# alg11, GDP-Man:Man(3)GlcNAc(2)-PP-Dol alpha-1,2-mannosyltransferase, Danio rerio [Q7ZW24]

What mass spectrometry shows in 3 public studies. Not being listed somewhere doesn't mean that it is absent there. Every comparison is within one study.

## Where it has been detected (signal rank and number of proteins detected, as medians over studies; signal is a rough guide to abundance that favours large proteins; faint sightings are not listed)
* liver [#1800 of 5200 (1 study)]
* embryo [#2500 of 3800 (1 study)]
* PAC2 cells [#3400 of 6400 (1 study)]